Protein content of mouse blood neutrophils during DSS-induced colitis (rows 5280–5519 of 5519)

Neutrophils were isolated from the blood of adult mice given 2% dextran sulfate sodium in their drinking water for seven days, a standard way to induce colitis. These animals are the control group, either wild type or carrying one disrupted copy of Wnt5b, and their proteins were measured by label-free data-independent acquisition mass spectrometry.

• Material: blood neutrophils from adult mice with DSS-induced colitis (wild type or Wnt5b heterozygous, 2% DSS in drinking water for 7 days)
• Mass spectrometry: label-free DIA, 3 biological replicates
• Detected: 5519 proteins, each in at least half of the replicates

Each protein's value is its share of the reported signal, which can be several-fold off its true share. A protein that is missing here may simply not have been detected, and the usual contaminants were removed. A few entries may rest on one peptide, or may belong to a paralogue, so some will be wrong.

rank,symbol,protein id,protein name,share (ppm),seen in
5280,Mylk,Q6PDN3,"Myosin light chain kinase, smooth muscle",1.9,2/3
5281,Zdhhc21,Q9D270,Palmitoyltransferase ZDHHC21,1.9,3/3
5282,Ap3m2,Q8R2R9,AP-3 complex subunit mu-2,1.9,3/3
5283,Qtrt2,B8ZXI1,Queuine tRNA-ribosyltransferase accessory subunit 2,1.9,3/3
5284,Gemin8,Q8BHE1,Gem-associated protein 8,1.9,3/3
5285,Mreg,Q6NVG5,Melanoregulin,1.9,2/3
5286,Ankib1,Q6ZPS6,Ankyrin repeat and IBR domain-containing protein 1,1.9,3/3
5287,Znf131,Q8K3J5,Zinc finger protein 131,1.9,3/3
5288,Gramd1a,Q8VEF1,Protein Aster-A,1.8,3/3
5289,Usp48,Q3V0C5,Ubiquitin carboxyl-terminal hydrolase 48,1.8,3/3
5290,Zmym3,Q9JLM4,Zinc finger MYM-type protein 3,1.8,3/3
5291,Fbxl8,Q8CIG9,F-box/LRR-repeat protein 8,1.8,3/3
5292,Irs2,P81122,Insulin receptor substrate 2,1.8,2/3
5293,Mfsd2b,Q3T9M1,Sphingosine-1-phosphate transporter MFSD2B,1.8,2/3
5294,Trmt61a,Q80XC2,tRNA (adenine(58)-N(1))-methyltransferase catalytic subunit TRMT61A,1.8,3/3
5295,Cd2ap,Q9JLQ0,CD2-associated protein,1.8,2/3
5296,Cass4,Q08EC4,Cas scaffolding protein family member 4,1.8,3/3
5297,Llgl1,Q80Y17,Lethal(2) giant larvae protein homolog 1,1.8,3/3
5298,Rabgap1l,A6H6A9,Rab GTPase-activating protein 1-like,1.8,3/3
5299,Atf2,P16951,Cyclic AMP-dependent transcription factor ATF-2,1.8,3/3
5300,Cep120,Q7TSG1,Centrosomal protein of 120 kDa,1.8,3/3
5301,Akap8l,Q9R0L7,A-kinase anchor protein 8-like,1.8,3/3
5302,Mrpl44,Q9CY73,Large ribosomal subunit protein mL44,1.8,3/3
5303,Pknox1,O70477,Homeobox protein PKNOX1,1.7,3/3
5304,Stard3,Q61542,StAR-related lipid transfer protein 3,1.7,3/3
5305,Adrb2,P18762,Beta-2 adrenergic receptor,1.7,3/3
5306,Map3k4,O08648,Mitogen-activated protein kinase kinase kinase 4,1.7,3/3
5307,Axin1,O35625,Axin-1,1.7,3/3
5308,Apcs,P12246,Serum amyloid P-component,1.7,3/3
5309,Casp2,P29594,Caspase-2,1.7,3/3
5310,Prdx4,O08807,Peroxiredoxin-4,1.7,2/3
5311,COA4,Q8BT51,"Cytochrome c oxidase assembly factor 4 homolog, mitochondrial",1.7,3/3
5312,Gmcl1,Q920G9,Germ cell-less protein-like 1,1.7,3/3
5313,Ly6d,P35459,Lymphocyte antigen 6D,1.7,3/3
5314,Ehd3,Q9QXY6,EH domain-containing protein 3,1.7,3/3
5315,Card10,P58660,Caspase recruitment domain-containing protein 10,1.7,3/3
5316,Spryd7,Q3TFQ1,SPRY domain-containing protein 7,1.7,3/3
5317,Alcam,Q61490,CD166 antigen,1.7,3/3
5318,Csad,Q9DBE0,Cysteine sulfinic acid decarboxylase,1.7,3/3
5319,Rftn1,Q6A0D4,Raftlin,1.6,3/3
5320,Inf2,Q0GNC1,Inverted formin-2,1.6,3/3
5321,Ankrd33b,Q3U0L2,Ankyrin repeat domain-containing protein 33B,1.6,3/3
5322,Rrp9,Q91WM3,U3 small nucleolar RNA-interacting protein 2,1.6,2/3
5323,Tmem94,Q7TSH8,Transmembrane protein 94,1.6,3/3
5324,Lrrc1,Q80VQ1,Leucine-rich repeat-containing protein 1,1.6,3/3
5325,Usp34,Q6ZQ93,Ubiquitin carboxyl-terminal hydrolase 34,1.6,3/3
5326,Orc1,Q9Z1N2,Origin recognition complex subunit 1,1.6,3/3
5327,Rufy4,Q3TYX8,RUN and FYVE domain-containing protein 4,1.6,3/3
5328,Adamtsl4,Q80T21,ADAMTS-like protein 4,1.6,3/3
5329,Zdhhc9,P59268,Palmitoyltransferase ZDHHC9,1.6,3/3
5330,Poglut2,Q9JHP7,Protein O-glucosyltransferase 2,1.6,3/3
5331,F10,O88947,Coagulation factor X,1.6,3/3
5332,Snrk,Q8VDU5,SNF-related serine/threonine-protein kinase,1.6,3/3
5333,Pecam1,Q08481,Platelet endothelial cell adhesion molecule,1.6,3/3
5334,Orc4,O88708,Origin recognition complex subunit 4,1.6,3/3
5335,Dohh,Q99LN9,Deoxyhypusine hydroxylase,1.6,3/3
5336,Haus4,Q8BFT2,HAUS augmin-like complex subunit 4,1.6,3/3
5337,Alkbh4,Q9D8F1,Alpha-ketoglutarate-dependent dioxygenase alkB homolog 4,1.6,3/3
5338,Taf6l,Q8R2K4,TAF6-like RNA polymerase II p300/CBP-associated factor-associated factor 65 kDa subunit 6L,1.5,3/3
5339,Gtf2e2,Q9D902,General transcription factor IIE subunit 2,1.5,3/3
5340,Ssbp2/Ssbp3,Q9CYZ8,Single-stranded DNA-binding protein 2,1.5,3/3
5341,Tmbim6,Q9D2C7,Bax inhibitor 1,1.5,2/3
5342,Ulk1,O70405,Serine/threonine-protein kinase ULK1,1.5,3/3
5343,Gramd1b,Q80TI0,Protein Aster-B,1.5,3/3
5344,Taf3,Q5HZG4,Transcription initiation factor TFIID subunit 3,1.5,3/3
5345,Mkrn2,Q9ERV1,E3 ubiquitin-protein ligase makorin-2,1.5,3/3
5346,Plin2,P43883,Perilipin-2,1.5,3/3
5347,Nrde2,Q80XC6,Nuclear exosome regulator NRDE2,1.5,3/3
5348,Tusc1,Q673H1,Tumor suppressor candidate gene 1 protein homolog,1.4,3/3
5349,Ttf1,Q62187,Transcription termination factor 1,1.4,3/3
5350,Med13,Q5SWW4,Mediator of RNA polymerase II transcription subunit 13,1.4,3/3
5351,Mipep,A6H611,Mitochondrial intermediate peptidase,1.4,3/3
5352,Ccny,Q8BGU5,Cyclin-Y,1.4,3/3
5353,Tmed1,Q3V009,Transmembrane emp24 domain-containing protein 1,1.4,3/3
5354,Usp22,Q5DU02,Ubiquitin carboxyl-terminal hydrolase 22,1.4,3/3
5355,Slc25a22,Q9D6M3,Mitochondrial glutamate carrier 1,1.4,3/3
5356,Kat5,Q8CHK4,Histone acetyltransferase KAT5,1.4,2/3
5357,Adck1,Q9D0L4,AarF domain-containing protein kinase 1,1.4,3/3
5358,Atxn2,O70305,Ataxin-2,1.4,3/3
5359,Hars2,Q99KK9,"Histidine--tRNA ligase, mitochondrial",1.4,3/3
5360,Lgalsl,Q8VED9,Galectin-related protein,1.4,3/3
5361,Pex13,Q9D0K1,Peroxisomal membrane protein PEX13,1.4,3/3
5362,Ckb,Q04447,Creatine kinase B-type,1.4,2/3
5363,Ap4b1,Q9WV76,AP-4 complex subunit beta-1,1.4,3/3
5364,Zfyve16,Q80U44,Zinc finger FYVE domain-containing protein 16,1.4,3/3
5365,Ing3,Q8VEK6,Inhibitor of growth protein 3,1.4,3/3
5366,Yod1,Q8CB27,Ubiquitin thioesterase OTU1,1.3,3/3
5367,Supt20h,Q7TT00,Transcription factor SPT20 homolog,1.3,3/3
5368,Tnfrsf23,Q9ER63,Tumor necrosis factor receptor superfamily member 23,1.3,3/3
5369,Ptpmt1,Q66GT5,Phosphatidylglycerophosphatase and protein-tyrosine phosphatase 1,1.3,2/3
5370,Hps5,P59438,BLOC-2 complex member HPS5,1.3,3/3
5371,Ppm1e,Q80TL0,Protein phosphatase 1E,1.3,3/3
5372,Adcy7,P51829,Adenylate cyclase type 7,1.3,3/3
5373,Ccdc61,Q3UJV1,Centrosomal protein CCDC61,1.3,2/3
5374,Q922M7,Q922M7,Ashwin,1.3,3/3
5375,Jagn1,Q5XKN4,Protein jagunal homolog 1,1.3,3/3
5376,Csf1r,P09581,Macrophage colony-stimulating factor 1 receptor,1.3,3/3
5377,Thap12,Q9CUX1,52 kDa repressor of the inhibitor of the protein kinase,1.3,3/3
5378,Sntb1,Q99L88,Beta-1-syntrophin,1.3,3/3
5379,Sirt6,P59941,NAD-dependent protein deacylase sirtuin-6,1.3,2/3
5380,Hdac5,Q9Z2V6,Histone deacetylase 5,1.3,3/3
5381,Them6,Q80ZW2,Protein THEM6,1.3,3/3
5382,Mt2,P02798,Metallothionein-2,1.3,2/3
5383,Tada1,Q99LM9,Transcriptional adapter 1,1.3,3/3
5384,Ifrd1,P19182,Interferon-related developmental regulator 1,1.3,3/3
5385,Nab1,Q61122,NGFI-A-binding protein 1,1.3,2/3
5386,Ly6g5b,Q8K1T4,Lymphocyte antigen 6 complex locus protein G5b,1.3,3/3
5387,Mfn1,Q811U4,Mitofusin-1,1.2,3/3
5388,Tmf1,B9EKI3,TATA element modulatory factor,1.2,3/3
5389,Selenom,Q8VHC3,Selenoprotein M,1.2,3/3
5390,Znf771,Q8BJ90,Zinc finger protein 771,1.2,3/3
5391,Fam114a1,Q9D281,Protein Noxp20,1.2,3/3
5392,Nop16,Q9CPT5,Nucleolar protein 16,1.2,3/3
5393,Pcm1,Q9R0L6,Pericentriolar material 1 protein,1.2,3/3
5394,Lrrc41,Q8K1C9,Leucine-rich repeat-containing protein 41,1.2,3/3
5395,Oasl1,Q8VI94,2'-5'-oligoadenylate synthase-like protein 1,1.2,3/3
5396,Micos10,Q7TNS2,MICOS complex subunit Mic10,1.2,3/3
5397,Ing1,Q9QXV3,Inhibitor of growth protein 1,1.2,3/3
5398,Fuom,Q8R2K1,Fucose mutarotase,1.2,2/3
5399,Pik3ca,P42337,"Phosphatidylinositol 4,5-bisphosphate 3-kinase catalytic subunit alpha isoform",1.2,3/3
5400,Prg3,Q9JL95,Proteoglycan 3,1.2,3/3
5401,Oxnad1,Q8VE38,Oxidoreductase NAD-binding domain-containing protein 1,1.2,3/3
5402,Elof1,P60003,Transcription elongation factor 1 homolog,1.2,3/3
5403,Ddx50,Q99MJ9,ATP-dependent RNA helicase DDX50,1.2,3/3
5404,Accs,A2AIG8,1-aminocyclopropane-1-carboxylate synthase-like protein 1,1.2,3/3
5405,Ccnt2,Q7TQK0,Cyclin-T2,1.2,3/3
5406,Vnn3,Q9QZ25,Vascular non-inflammatory molecule 3,1.2,3/3
5407,Cln3,Q61124,Battenin,1.2,2/3
5408,Gfm2,Q8R2Q4,"Ribosome-releasing factor 2, mitochondrial",1.2,2/3
5409,Alg1,Q921Q3,Chitobiosyldiphosphodolichol beta-mannosyltransferase,1.1,3/3
5410,Tex2,Q6ZPJ0,Testis-expressed protein 2,1.1,3/3
5411,Myef2,Q8C854,Myelin expression factor 2,1.1,3/3
5412,Thap4,Q6P3Z3,Peroxynitrite isomerase THAP4,1.1,3/3
5413,Gnptg,Q6S5C2,N-acetylglucosamine-1-phosphotransferase subunit gamma,1.1,3/3
5414,Narf,Q9CYQ7,Nuclear prelamin A recognition factor,1.1,3/3
5415,Tiam1,Q60610,Rho guanine nucleotide exchange factor TIAM1,1.1,3/3
5416,Bcl2l11,O54918,Bcl-2-like protein 11,1.1,2/3
5417,Zgpat,Q8VDM1,Zinc finger CCCH-type with G patch domain-containing protein,1.1,2/3
5418,Parva,Q9EPC1,Alpha-parvin,1.1,3/3
5419,Msto1,Q2YDW2,Protein misato homolog 1,1.1,3/3
5420,Cenpk,Q9ESN5,Centromere protein K,1.1,2/3
5421,Dnase1l1,Q9D7J6,Deoxyribonuclease-1-like 1,1.1,3/3
5422,Acot11,Q8VHQ9,Acyl-coenzyme A thioesterase 11,1.1,2/3
5423,Uvssa,Q9D479,UV-stimulated scaffold protein A,1,3/3
5424,Atpaf2,Q91YY4,ATP synthase mitochondrial F1 complex assembly factor 2,1,3/3
5425,Uqcc5,Q8C1Q6,Ubiquinol-cytochrome c reductase complex assembly factor 5,1,2/3
5426,Chd8,Q09XV5,Chromodomain-helicase-DNA-binding protein 8,1,3/3
5427,Abcb8,Q9CXJ4,Mitochondrial potassium channel ATP-binding subunit,0.99,3/3
5428,Rab38,Q8QZZ8,Ras-related protein Rab-38,0.99,3/3
5429,Haus8,Q99L00,HAUS augmin-like complex subunit 8,0.98,2/3
5430,Itprid2,Q922B9,Protein ITPRID2,0.97,3/3
5431,Elp6,Q8BK75,Elongator complex protein 6,0.97,3/3
5432,Ogg1,O08760,N-glycosylase/DNA lyase,0.95,3/3
5433,Dhrs3,O88876,Short-chain dehydrogenase/reductase 3,0.94,3/3
5434,Asxl2,Q8BZ32,Putative Polycomb group protein ASXL2,0.94,3/3
5435,Nsun7,Q14AW5,Putative methyltransferase NSUN7,0.94,2/3
5436,Slc33a1,Q99J27,Acetyl-coenzyme A transporter 1,0.93,3/3
5437,Tbc1d10a,P58802,TBC1 domain family member 10A,0.93,3/3
5438,Kansl1,Q80TG1,KAT8 regulatory NSL complex subunit 1,0.92,2/3
5439,Cxcr4,P70658,C-X-C chemokine receptor type 4,0.92,3/3
5440,Ifit3,Q64345,Interferon-induced protein with tetratricopeptide repeats 3,0.9,3/3
5441,Stat4,P42228,Signal transducer and activator of transcription 4,0.9,3/3
5442,Clca3a1,Q9QX15,Calcium-activated chloride channel regulator 3A-1,0.89,3/3
5443,Ccnl2,Q9JJA7,Cyclin-L2,0.89,3/3
5444,Irf5,P56477,Interferon regulatory factor 5,0.88,3/3
5445,Senp6,Q6P7W0,Sentrin-specific protease 6,0.88,3/3
5446,Dusp12,Q9D0T2,Dual specificity protein phosphatase 12,0.87,3/3
5447,Mfsd5,Q921Y4,Molybdate-anion transporter,0.86,2/3
5448,Fndc3a,Q8BX90,Fibronectin type-III domain-containing protein 3A,0.85,3/3
5449,Ubr3,Q5U430,E3 ubiquitin-protein ligase UBR3,0.84,3/3
5450,Parp2,O88554,Poly [ADP-ribose] polymerase 2,0.83,2/3
5451,Wdsub1,Q9D0I6,"WD repeat, SAM and U-box domain-containing protein 1",0.8,2/3
5452,Rc3h1,Q4VGL6,Roquin-1,0.79,3/3
5453,P18527,P18527,Ig heavy chain V region 914,0.79,2/3
5454,Acot2,Q9QYR9,"Acyl-coenzyme A thioesterase 2, mitochondrial",0.79,3/3
5455,Mrps35,Q8BJZ4,Small ribosomal subunit protein mS35,0.79,2/3
5456,Zhx2,Q8C0C0,Zinc fingers and homeoboxes protein 2,0.78,3/3
5457,Crybg3,Q80W49,Beta/gamma crystallin domain-containing protein 3,0.77,3/3
5458,Siglec10,Q80ZE3,Sialic acid-binding Ig-like lectin 10,0.76,3/3
5459,Pdp1,Q3UV70,"[Pyruvate dehydrogenase [acetyl-transferring]]-phosphatase 1, mitochondrial",0.74,2/3
5460,Tpmt,O55060,Thiopurine S-methyltransferase,0.73,3/3
5461,Clip2,Q9Z0H8,CAP-Gly domain-containing linker protein 2,0.73,3/3
5462,Pi4k2b,Q8CBQ5,Phosphatidylinositol 4-kinase type 2-beta,0.73,2/3
5463,Atraid,Q6PGD0,All-trans retinoic acid-induced differentiation factor,0.72,3/3
5464,Ergic2,Q9CR89,Endoplasmic reticulum-Golgi intermediate compartment protein 2,0.68,3/3
5465,Hps3,Q91VB4,BLOC-2 complex member HPS3,0.67,2/3
5466,Usp10,P52479,Ubiquitin carboxyl-terminal hydrolase 10,0.66,3/3
5467,Rps6kc1,Q8BLK9,Ribosomal protein S6 kinase delta-1,0.64,3/3
5468,Ncdn,Q9Z0E0,Neurochondrin,0.63,3/3
5469,Mrpl28,Q9D1B9,Large ribosomal subunit protein bL28m,0.62,3/3
5470,Pias4,Q9JM05,E3 SUMO-protein ligase PIAS4,0.6,2/3
5471,Ppfia3,P60469,Liprin-alpha-3,0.59,3/3
5472,Epm2aip1,Q8VEH5,EPM2A-interacting protein 1,0.57,2/3
5473,Nudt15,Q8BG93,Nucleotide triphosphate diphosphatase NUDT15,0.56,3/3
5474,Trmt1l,A2RSY6,tRNA (guanine(27)-N(2))-dimethyltransferase,0.56,3/3
5475,Tjp2,Q9Z0U1,Tight junction protein 2,0.56,2/3
5476,St3gal4,Q91Y74,"CMP-N-acetylneuraminate-beta-galactosamide-alpha-2,3-sialyltransferase 4",0.55,3/3
5477,Tpk1,Q9R0M5,Thiamine pyrophosphokinase 1,0.54,2/3
5478,Mrpl33,Q9CQP0,Large ribosomal subunit protein bL33m,0.53,3/3
5479,Ppp4r3b,Q922R5,Serine/threonine-protein phosphatase 4 regulatory subunit 3B,0.52,2/3
5480,Mefv,Q9JJ26,Pyrin,0.52,2/3
5481,Epb42,P49222,Protein 4.2,0.51,3/3
5482,Q9DAY5,Q9DAY5,UPF0669 protein C6orf120 homolog,0.51,3/3
5483,Cct6b,Q61390,T-complex protein 1 subunit zeta-2,0.51,2/3
5484,Ly96,Q9JHF9,Lymphocyte antigen 96,0.51,2/3
5485,Klhl3,E0CZ16,Kelch-like protein 3,0.47,3/3
5486,Eif1b,Q9CXU9,Eukaryotic translation initiation factor 1b,0.46,3/3
5487,Cep135,Q6P5D4,Centrosomal protein of 135 kDa,0.46,3/3
5488,Ecd,Q9CS74,Protein ecdysoneless homolog,0.44,3/3
5489,Pi4kb,Q8BKC8,Phosphatidylinositol 4-kinase beta,0.43,3/3
5490,Senp2,Q91ZX6,Sentrin-specific protease 2,0.41,2/3
5491,Tecpr1,Q80VP0,Tectonin beta-propeller repeat-containing protein 1,0.4,3/3
5492,Sdsl,Q8R238,Serine dehydratase-like,0.39,2/3
5493,Rnf121,Q8R1Z9,E3 ubiquitin ligase Rnf121,0.35,3/3
5494,Ninj1,O70131,Ninjurin-1,0.33,3/3
5495,Ankrd11,E9Q4F7,Ankyrin repeat domain-containing protein 11,0.31,3/3
5496,Custos,Q3UY34,Protein CUSTOS,0.28,3/3
5497,Ston2,Q8BZ60,Stonin-2,0.26,2/3
5498,Wrap53,Q8VC51,Telomerase Cajal body protein 1,0.26,3/3
5499,Rbpms2,Q8VC52,RNA-binding protein with multiple splicing 2,0.25,3/3
5500,Tgfb1i1,Q62219,Transforming growth factor beta-1-induced transcript 1 protein,0.21,3/3
5501,Cetn3,O35648,Centrin-3,0.19,3/3
5502,Ebi3,O35228,Interleukin-27 subunit beta,0.19,2/3
5503,Trmt2a,Q8BNV1,tRNA (uracil-5-)-methyltransferase homolog A,0.19,2/3
5504,Rtp4,Q9ER80,Receptor-transporting protein 4,0.15,2/3
5505,Mrpl3,Q99N95,Large ribosomal subunit protein uL3m,0.13,3/3
5506,Bloc1s6,Q9R0C0,Biogenesis of lysosome-related organelles complex 1 subunit 6,0.12,2/3
5507,Mapkap1,Q8BKH7,Target of rapamycin complex 2 subunit MAPKAP1,0.11,2/3
5508,Prxl2a,Q9CYH2,Peroxiredoxin-like 2A,0.099,2/3
5509,Chia,Q91XA9,Acidic mammalian chitinase,0.096,2/3
5510,Prxl2c,Q9D1A0,Peroxiredoxin-like 2C,0.086,2/3
5511,Kalrn,A2CG49,Kalirin,0.044,2/3
5512,Tonsl,Q6NZL6,Tonsoku-like protein,0.0054,2/3
5513,Ercc4,Q9QZD4,DNA repair endonuclease XPF,0.0032,2/3
5514,Mapk8,Q91Y86,Mitogen-activated protein kinase 8,0.002,2/3
5515,Gga2,Q6P5E6,ADP-ribosylation factor-binding protein GGA2,0.0013,2/3
5516,Noct,O35710,Nocturnin,0.00083,2/3
5517,Smpdl3b,P58242,Acid sphingomyelinase-like phosphodiesterase 3b,0.0008,2/3
5518,Pbx1,P41778,Pre-B-cell leukemia transcription factor 1,0.00061,2/3
5519,Glcci1,Q8K3I9,Glucocorticoid-induced transcript 1 protein,0.0006,2/3